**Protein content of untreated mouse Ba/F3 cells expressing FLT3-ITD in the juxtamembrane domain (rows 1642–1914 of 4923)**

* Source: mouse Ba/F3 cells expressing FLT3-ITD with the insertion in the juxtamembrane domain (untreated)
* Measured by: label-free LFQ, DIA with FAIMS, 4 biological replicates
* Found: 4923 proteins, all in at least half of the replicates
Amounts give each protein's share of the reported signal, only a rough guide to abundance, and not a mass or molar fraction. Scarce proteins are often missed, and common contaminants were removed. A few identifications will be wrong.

gene name	protein id	description	abundance (ppm)	found in
Prmt7	Q922X9	Protein arginine N-methyltransferase 7	78	4/4
Crnkl1	P63154	Crooked neck-like protein 1	78	4/4
Pcyox1l	Q8C7K6	Prenylcysteine oxidase 1-like	78	4/4
Snx6	Q6P8X1	Sorting nexin-6	78	4/4
Acot9/Acot10	Q9R0X4	Acyl-coenzyme A thioesterase 9, mitochondrial	78	4/4
Gmfb	Q9CQI3	Glia maturation factor beta	78	4/4
Xpo4	Q9ESJ0	Exportin-4	78	4/4
Sco2	Q8VCL2	Protein SCO2 homolog, mitochondrial	77	4/4
Isoc1	Q91V64	Isochorismatase domain-containing protein 1	77	4/4
Eif4ebp2	P70445	Eukaryotic translation initiation factor 4E-binding protein 2	77	4/4
Apmap	Q9D7N9	Adipocyte plasma membrane-associated protein	77	4/4
Sash3	Q8K352	SAM and SH3 domain-containing protein 3	77	4/4
Hpf1	Q8CFE2	Histone PARylation factor 1	77	4/4
Psmg4	P0C7N9	Proteasome assembly chaperone 4	77	4/4
Ube4b	Q9ES00	Ubiquitin conjugation factor E4 B	77	4/4
Eea1	Q8BL66	Early endosome antigen 1	77	4/4
Cfp	P11680	Properdin	77	4/4
Gmip	Q6PGG2	GEM-interacting protein	77	4/4
Ncf1	Q09014	Neutrophil cytosol factor 1	77	4/4
Vcpip1	Q8CDG3	Deubiquitinating protein VCPIP1	77	4/4
Lamp1	P11438	Lysosome-associated membrane glycoprotein 1	77	4/4
Ltn1	Q6A009	E3 ubiquitin-protein ligase listerin	77	4/4
Ptpre	P49446	Receptor-type tyrosine-protein phosphatase epsilon	77	4/4
Pih1d1	Q9CQJ2	PIH1 domain-containing protein 1	77	4/4
Cstf3	Q99LI7	Cleavage stimulation factor subunit 3	77	4/4
Drg2	Q9QXB9	Developmentally-regulated GTP-binding protein 2	76	4/4
Ufl1	Q8CCJ3	E3 UFM1-protein ligase 1	76	4/4
Rock2	P70336	Rho-associated protein kinase 2	76	4/4
Txndc12	Q9CQU0	Thioredoxin domain-containing protein 12	76	4/4
Znf207	Q9JMD0	BUB3-interacting and GLEBS motif-containing protein ZNF207	76	4/4
Tomm22	Q9CPQ3	Mitochondrial import receptor subunit TOM22 homolog	76	3/4
Wnk1	P83741	Serine/threonine-protein kinase WNK1	76	4/4
Adprh	P54923	ADP-ribosylhydrolase ARH1	76	4/4
Wdr5	P61965	WD repeat-containing protein 5	76	4/4
Ipo11	Q8K2V6	Importin-11	76	4/4
Polr1e	Q8K202	DNA-directed RNA polymerase I subunit RPA49	75	4/4
Pnkp	Q9JLV6	Bifunctional polynucleotide phosphatase/kinase	75	4/4
Sdad1	Q80UZ2	Protein SDA1 homolog	75	4/4
Wdr77	Q99J09	Methylosome protein WDR77	75	4/4
Lss	Q8BLN5	Lanosterol synthase	75	4/4
Ccdc22	Q9JIG7	Coiled-coil domain-containing protein 22	75	4/4
Itsn2	Q9Z0R6	Intersectin-2	75	4/4
Polr2e	Q80UW8	DNA-directed RNA polymerases I, II, and III subunit RPABC1	75	4/4
Brd2	Q7JJ13	Bromodomain-containing protein 2	75	4/4
Pspc1	Q8R326	Paraspeckle component 1	75	4/4
Uba3	Q8C878	NEDD8-activating enzyme E1 catalytic subunit	75	4/4
Ap3m1	Q9JKC8	AP-3 complex subunit mu-1	75	4/4
Ilkap	Q8R0F6	Integrin-linked kinase-associated serine/threonine phosphatase 2C	75	4/4
Riok3	Q9DBU3	Serine/threonine-protein kinase RIO3	74	4/4
Lpxn	Q99N69	Leupaxin	74	4/4
Scly	Q9JLI6	Selenocysteine lyase	74	4/4
Trim25	Q61510	E3 ubiquitin/ISG15 ligase TRIM25	74	4/4
Anapc2	Q8BZQ7	Anaphase-promoting complex subunit 2	74	4/4
Larp4	Q8BWW4	La-related protein 4	74	4/4
Pals2	Q9JLB0	Protein PALS2	74	4/4
Pecam1	Q08481	Platelet endothelial cell adhesion molecule	74	4/4
Cwc22	Q8C5N3	Pre-mRNA-splicing factor CWC22 homolog	74	4/4
Lsm3	P62311	U6 snRNA-associated Sm-like protein LSm3	74	4/4
Pno1	Q9CPS7	RNA-binding protein PNO1	74	4/4
Thoc5	Q8BKT7	THO complex subunit 5 homolog	74	4/4
Sec24b	Q80ZX0	SEC24 homolog B, COPII coat complex component	74	4/4
Cdc23	Q8BGZ4	Cell division cycle protein 23 homolog	73	4/4
Spcs3	Q6ZWQ7	Signal peptidase complex subunit 3	73	4/4
Commd2	Q8BXC6	COMM domain-containing protein 2	73	4/4
Plcb3	P51432	1-phosphatidylinositol 4,5-bisphosphate phosphodiesterase beta-3	73	4/4
Mrpl12	Q9DB15	Large ribosomal subunit protein bL12m	73	4/4
Wdr82	Q8BFQ4	WD repeat-containing protein 82	73	4/4
Ncstn	P57716	Nicastrin	73	4/4
Nnt	Q61941	NAD(P) transhydrogenase, mitochondrial	73	4/4
Hexim1	Q8R409	Protein HEXIM1	73	4/4
Myo1c	Q9WTI7	Unconventional myosin-Ic	73	4/4
Spp1	P10923	Osteopontin	73	4/4
Taok3	Q8BYC6	Serine/threonine-protein kinase TAO3	72	4/4
Eif4g3	Q80XI3	Eukaryotic translation initiation factor 4 gamma 3	72	4/4
Rbm10	Q99KG3	RNA-binding protein 10	72	4/4
Ndufb5	Q9CQH3	NADH dehydrogenase [ubiquinone] 1 beta subcomplex subunit 5, mitochondrial	72	4/4
Hmox1	P14901	Heme oxygenase 1	72	4/4
Cux1	P53564	Homeobox protein cut-like 1	72	4/4
Akap9	Q70FJ1	A-kinase anchor protein 9	72	4/4
Ptpn2	Q06180	Tyrosine-protein phosphatase non-receptor type 2	72	4/4
Eps15	P42567	Epidermal growth factor receptor substrate 15	72	4/4
Thumpd3	P97770	tRNA (guanine(6)-N(2))-methyltransferase THUMP3	72	4/4
Eefsec	Q9JHW4	Selenocysteine-specific elongation factor	72	4/4
Dtymk	P97930	Thymidylate kinase	72	4/4
Zc3h11a	Q6NZF1	Zinc finger CCCH domain-containing protein 11A	72	4/4
Ddx31	Q6NZQ2	ATP-dependent DNA helicase DDX31	72	4/4
Ppp1r12a	Q9DBR7	Protein phosphatase 1 regulatory subunit 12A	71	4/4
Mrpl2	Q9D773	Large ribosomal subunit protein uL2m	71	4/4
Pepd	Q11136	Xaa-Pro dipeptidase	71	4/4
Acaa2	Q8BWT1	3-ketoacyl-CoA thiolase, mitochondrial	71	4/4
Ankrd13a	Q80UP5	Ankyrin repeat domain-containing protein 13A	71	4/4
Noc4l	Q8BHY2	Nucleolar complex protein 4 homolog	71	4/4
Ube2c	Q9D1C1	Ubiquitin-conjugating enzyme E2 C	71	4/4
Ccs	Q9WU84	Copper chaperone for superoxide dismutase	71	4/4
Pbrm1	Q8BSQ9	Protein polybromo-1	71	4/4
Itpr3	P70227	Inositol 1,4,5-trisphosphate-gated calcium channel ITPR3	71	4/4
Tmx3	Q8BXZ1	Protein disulfide-isomerase TMX3	70	4/4
Ctsc	P97821	Dipeptidyl peptidase 1	70	4/4
Npm3	Q9CPP0	Nucleoplasmin-3	70	4/4
Fryl	F8VQ05	FRY like transcription coactivator	70	4/4
Mrps16	Q9CPX7	Small ribosomal subunit protein bS16m	70	4/4
Eif2b5	Q8CHW4	Translation initiation factor eIF2B subunit epsilon	70	4/4
Creg1	O88668	Protein CREG1	70	4/4
Ppm1f	Q8CGA0	Protein phosphatase 1F	69	4/4
Hsdl1	Q8BTX9	Inactive hydroxysteroid dehydrogenase-like protein 1	69	4/4
Pura	P42669	Transcriptional activator protein Pur-alpha	69	4/4
Mmut	P16332	Methylmalonyl-CoA mutase, mitochondrial	69	4/4
Rpl37a	P61514	Large ribosomal subunit protein eL43	69	4/4
Tuba1c	P68373	Tubulin alpha-1C chain	69	2/4
Man2b2	O54782	Epididymis-specific alpha-mannosidase	69	4/4
Ndufs6	P52503	NADH dehydrogenase [ubiquinone] iron-sulfur protein 6, mitochondrial	69	4/4
Gne	Q91WG8	Bifunctional UDP-N-acetylglucosamine 2-epimerase/N-acetylmannosamine kinase	69	4/4
Fkbp8	O35465	Peptidyl-prolyl cis-trans isomerase FKBP8	69	4/4
Gorasp2	Q99JX3	Golgi reassembly-stacking protein 2	69	4/4
Csk	P41241	Tyrosine-protein kinase CSK	68	4/4
Arfgef1	G3X9K3	Brefeldin A-inhibited guanine nucleotide-exchange protein 1	68	4/4
Mrps30	Q9D0G0	Large ribosomal subunit protein mL65	68	4/4
P10404	P10404	MLV-related proviral Env polyprotein	68	4/4
Fam98b	Q80VD1	Protein FAM98B	68	4/4
Dcaf1	Q80TR8	DDB1- and CUL4-associated factor 1	68	4/4
Nup50	Q9JIH2	Nuclear pore complex protein Nup50	68	4/4
Rab44	Q8CB87	Ras-related protein Rab-44	68	4/4
Unc119b	Q8C4B4	Protein unc-119 homolog B	68	4/4
Podxl	Q9R0M4	Podocalyxin	68	4/4
Prkar1a	Q9DBC7	cAMP-dependent protein kinase type I-alpha regulatory subunit	68	4/4
Dnaaf5	B9EJR8	Dynein axonemal assembly factor 5	68	4/4
Glb1	P23780	Beta-galactosidase	68	4/4
Hibch	Q8QZS1	3-hydroxyisobutyryl-CoA hydrolase, mitochondrial	67	4/4
Mad2l1	Q9Z1B5	Mitotic spindle assembly checkpoint protein MAD2A	67	4/4
Bri3bp	Q8BXV2	BRI3-binding protein	67	3/4
Stub1	Q9WUD1	E3 ubiquitin-protein ligase CHIP	67	4/4
Ppif	Q99KR7	Peptidyl-prolyl cis-trans isomerase F, mitochondrial	67	4/4
Rnps1	Q99M28	RNA-binding protein with serine-rich domain 1	67	4/4
Crlf3	Q9Z2L7	Cytokine receptor-like factor 3	67	4/4
Abcb7	Q61102	Iron-sulfur clusters transporter ABCB7, mitochondrial	67	4/4
Diaph2	O70566	Protein diaphanous homolog 2	67	4/4
Dnajc11	Q5U458	DnaJ homolog subfamily C member 11	67	4/4
Cul3	Q9JLV5	Cullin-3	67	4/4
Timm8b	P62077	Mitochondrial import inner membrane translocase subunit Tim8 B	67	4/4
Arfgap2	Q99K28	ADP-ribosylation factor GTPase-activating protein 2	67	4/4
Sord	Q64442	Sorbitol dehydrogenase	67	4/4
Ppp2r5d	Q91V89	Serine/threonine-protein phosphatase 2A 56 kDa regulatory subunit	67	4/4
Ndufab1	Q9CR21	Acyl carrier protein, mitochondrial	67	4/4
Cbx1	P83917	Chromobox protein homolog 1	67	4/4
Sbno1	Q689Z5	Protein strawberry notch homolog 1	67	4/4
Orc2	Q60862	Origin recognition complex subunit 2	67	4/4
Prps1	Q9D7G0	Ribose-phosphate pyrophosphokinase 1	67	4/4
Arsb	P50429	Arylsulfatase B	67	4/4
Ppan	Q91YU8	Suppressor of SWI4 1 homolog	67	4/4
Mov10	P23249	Putative helicase MOV-10	67	4/4
Mapk12	O08911	Mitogen-activated protein kinase 12	67	4/4
Nin	Q61043	Ninein	66	3/4
Armc6	Q8BNU0	Armadillo repeat-containing protein 6	66	4/4
Lancl1	O89112	Glutathione S-transferase LANCL1	66	4/4
Sf3b6	P59708	Splicing factor 3B subunit 6	66	4/4
Asah1	Q9WV54	Acid ceramidase	66	4/4
Prodh	Q9WU79	Proline dehydrogenase 1, mitochondrial	66	4/4
Lrch3	Q8BVU0	DISP complex protein LRCH3	66	4/4
Nol8	Q3UHX0	Nucleolar protein 8	66	4/4
Bax	Q07813	Apoptosis regulator BAX	66	4/4
Ythdf3	Q8BYK6	YTH domain-containing family protein 3	66	4/4
FLT3_WT	FLT3_WT		66	4/4
Parn	Q8VDG3	Poly(A)-specific ribonuclease PARN	66	4/4
Hint2	Q9D0S9	Adenosine 5'-monophosphoramidase HINT2	66	3/4
Skic3	F8VPK0	Superkiller complex protein 3	66	4/4
Dnajc7	Q9QYI3	DnaJ homolog subfamily C member 7	66	4/4
Rbm26	Q6NZN0	RNA-binding protein 26	66	4/4
Prim2	P33610	DNA primase large subunit	66	4/4
Wdhd1	P59328	WD repeat and HMG-box DNA-binding protein 1	65	4/4
Echs1	Q8BH95	Enoyl-CoA hydratase, mitochondrial	65	4/4
Pycr3	Q9DCC4	Pyrroline-5-carboxylate reductase 3	65	4/4
Ppp4r2	Q0VGB7	Serine/threonine-protein phosphatase 4 regulatory subunit 2	65	4/4
Ttc27	Q8CD92	Tetratricopeptide repeat protein 27	65	4/4
Exosc4	Q921I9	Exosome complex component RRP41	65	4/4
Myo18a	Q9JMH9	Unconventional myosin-XVIIIa	65	4/4
Smpd4	Q6ZPR5	Sphingomyelin phosphodiesterase 4	65	4/4
Synj2bp	Q9D6K5	Synaptojanin-2-binding protein	65	4/4
Nae1	Q8VBW6	NEDD8-activating enzyme E1 regulatory subunit	65	4/4
Fam107b	Q3TGF2	Protein FAM107B	65	4/4
Arrb2	Q91YI4	Beta-arrestin-2	65	4/4
Ubxn7	Q6P5G6	UBX domain-containing protein 7	64	4/4
Csrp1	P97315	Cysteine and glycine-rich protein 1	64	4/4
Paox	Q8C0L6	Peroxisomal N(1)-acetyl-spermine/spermidine oxidase	64	4/4
Msi2	Q920Q6	RNA-binding protein Musashi homolog 2	64	4/4
Sec11a	Q9R0P6	Signal peptidase complex catalytic subunit SEC11A	64	4/4
Nudt16l1	Q8VHN8	Tudor-interacting repair regulator protein	64	4/4
Hax1	O35387	HCLS1-associated protein X-1	64	4/4
Pgp	Q8CHP8	Glycerol-3-phosphate phosphatase	64	4/4
Clybl	Q8R4N0	Citramalyl-CoA lyase, mitochondrial	64	4/4
Cisd2	Q9CQB5	CDGSH iron-sulfur domain-containing protein 2	64	4/4
Strn3	Q9ERG2	Striatin-3	64	4/4
Golga5	Q9QYE6	Golgin subfamily A member 5	64	4/4
Ncor1	Q5RIM6	Nuclear receptor corepressor 1	64	4/4
Trappc8	E9PY51	Trafficking protein particle complex 8	64	4/4
Htt	P42859	Huntingtin	64	4/4
Arhgef6	Q8K4I3	Rho guanine nucleotide exchange factor 6	64	4/4
Hip1	Q8VD75	Huntingtin-interacting protein 1	64	4/4
Tomm20	Q9DCC8	Mitochondrial import receptor subunit TOM20 homolog	64	4/4
Mrpl3	Q99N95	Large ribosomal subunit protein uL3m	64	4/4
Cast	P51125	Calpastatin	64	4/4
Pcnt	P48725	Pericentrin	64	4/4
Git2	Q9JLQ2	ARF GTPase-activating protein GIT2	64	4/4
Fam98c	E9PYD1	Family with sequence similarity 98, member C	64	4/4
Smarcc2	Q6PDG5	SWI/SNF complex subunit SMARCC2	64	4/4
Lipa	Q9Z0M5	Lysosomal acid lipase/cholesteryl ester hydrolase	64	4/4
Cfdp1	O88271	Craniofacial development protein 1	63	4/4
Chchd3	Q9CRB9	MICOS complex subunit Mic19	63	4/4
Parvg	Q9ERD8	Gamma-parvin	63	4/4
Ppme1	Q8BVQ5	Protein phosphatase methylesterase 1	63	4/4
Nudt16	Q6P3D0	U8 snoRNA-decapping enzyme	63	4/4
Mapk8	Q91Y86	Mitogen-activated protein kinase 8	63	4/4
Ncf2	O70145	Neutrophil cytosol factor 2	63	4/4
Pi4ka	E9Q3L2	Phosphatidylinositol 4-kinase alpha	63	4/4
Bpnt1	Q9Z0S1	3'(2'),5'-bisphosphate nucleotidase 1	63	4/4
Rpl36a	P83882	Large ribosomal subunit protein eL42	63	4/4
Atp1a3	Q6PIC6	Sodium/potassium-transporting ATPase subunit alpha-3	63	4/4
Nipbl	Q6KCD5	Nipped-B-like protein	63	4/4
Mccc1	Q99MR8	Methylcrotonoyl-CoA carboxylase subunit alpha, mitochondrial	63	4/4
Mrpl13	Q9D1P0	Large ribosomal subunit protein uL13m	63	4/4
Brcc3	P46737	Lys-63-specific deubiquitinase BRCC36	63	4/4
Ccdc93	Q7TQK5	Coiled-coil domain-containing protein 93	63	4/4
Lrch4	Q921G6	Leucine-rich repeat and calponin homology domain-containing protein 4	63	4/4
Gnl2	Q99LH1	Nucleolar GTP-binding protein 2	63	4/4
Runx3	Q64131	Runt-related transcription factor 3	63	4/4
Memo1	Q91VH6	Protein MEMO1	63	4/4
Srsf11	F6RDI8	Serine and arginine-rich splicing factor 11	62	4/4
Ctps2	P70303	CTP synthase 2	62	4/4
Rdh14	Q9ERI6	Retinol dehydrogenase 14	62	4/4
Rrp9	Q91WM3	U3 small nucleolar RNA-interacting protein 2	62	4/4
Bcat2	O35855	Branched-chain-amino-acid aminotransferase, mitochondrial	62	4/4
Ptpn23	Q6PB44	Tyrosine-protein phosphatase non-receptor type 23	62	4/4
Hmbs	P22907	Porphobilinogen deaminase	62	4/4
Eif2b1	Q99LC8	Translation initiation factor eIF2B subunit alpha	62	4/4
Emg1	O35130	Ribosomal RNA small subunit methyltransferase NEP1	62	4/4
Ankrd44	B2RXR6	Serine/threonine-protein phosphatase 6 regulatory ankyrin repeat subunit B	62	4/4
Sec23a	Q01405	Protein transport protein Sec23A	62	4/4
Rnf2	Q9CQJ4	E3 ubiquitin-protein ligase RING2	62	4/4
Tubgcp2	Q921G8	Gamma-tubulin complex component 2	62	4/4
Otud4	B2RRE7	OTU domain-containing protein 4	61	4/4
Nt5c3b	Q3UFY7	7-methylguanosine phosphate-specific 5'-nucleotidase	61	4/4
Stxbp5	Q8K400	Syntaxin-binding protein 5	61	4/4
Lsm6	P62313	U6 snRNA-associated Sm-like protein LSm6	61	4/4
Glyr1	Q922P9	Cytokine-like nuclear factor N-PAC	61	4/4
Golga2	Q921M4	Golgin subfamily A member 2	61	4/4
Slc1a5	P51912	Neutral amino acid transporter B(0)	61	4/4
Smyd5	Q3TYX3	Protein-lysine N-trimethyltransferase SMYD5	61	4/4
Clip1	Q922J3	CAP-Gly domain-containing linker protein 1	61	4/4
Ptpn7	Q8BUM3	Tyrosine-protein phosphatase non-receptor type 7	61	4/4
Ndrg3	Q9QYF9	Protein NDRG3	61	4/4
Ciao1	Q99KN2	Probable cytosolic iron-sulfur protein assembly protein CIAO1	61	4/4
Htatsf1	Q8BGC0	17S U2 SnRNP complex component HTATSF1	61	4/4
Clpx	Q9JHS4	ATP-dependent clpX-like chaperone, mitochondrial	61	4/4
Actr1b	Q8R5C5	Beta-centractin	61	3/4
Fkbp15	Q6P9Q6	FK506-binding protein 15	61	4/4
Tst	P52196	Thiosulfate sulfurtransferase	61	2/4
Tbc1d15	Q9CXF4	TBC1 domain family member 15	61	4/4
Myo5a	Q99104	Unconventional myosin-Va	61	4/4
Ptpn12	P35831	Tyrosine-protein phosphatase non-receptor type 12	61	4/4
Ngdn	Q9DB96	Neuroguidin	61	4/4
Tnpo2	Q99LG2	Transportin-2	61	4/4
Skic2	Q6NZR5	Superkiller complex protein 2	61	4/4
Imp3	Q921Y2	U3 small nucleolar ribonucleoprotein protein IMP3	60	4/4
Nsdhl	Q9R1J0	Sterol-4-alpha-carboxylate 3-dehydrogenase, decarboxylating	60	4/4
Dhcr24	Q8VCH6	Delta(24)-sterol reductase	60	4/4
Cmtr1	Q9DBC3	Cap-specific mRNA (nucleoside-2'-O-)-methyltransferase 1	60	4/4
Polr2l	P62876	DNA-directed RNA polymerases I, II, and III subunit RPABC5	60	4/4
Nkrf	Q8BY02	NF-kappa-B-repressing factor	60	4/4
Gak	Q99KY4	Cyclin-G-associated kinase	60	4/4
Ercc6l	Q8BHK9	DNA excision repair protein ERCC-6-like	60	4/4
Svil	Q8K4L3	Supervillin	60	4/4
Cops8	Q8VBV7	COP9 signalosome complex subunit 8	60	4/4
Eif1ax	Q8BMJ3	Eukaryotic translation initiation factor 1A, X-chromosomal	60	3/4
Pdap1	Q3UHX2	28 kDa heat- and acid-stable phosphoprotein	60	3/4